Plasmodium falciparum PF3D7_1143200, DnaJ protein, putative

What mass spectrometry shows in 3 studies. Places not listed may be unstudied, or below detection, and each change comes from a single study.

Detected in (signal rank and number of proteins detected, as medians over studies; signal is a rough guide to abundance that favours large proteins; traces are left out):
gametocytes — rank 1100 of 4300 (1 study)
cultured cells — rank 1600 of 3800 (2 studies, 1000 to 2300)
asexual blood stage (Plasmodium falciparum with Homo sapiens) — rank 3300 of 5900 (1 study)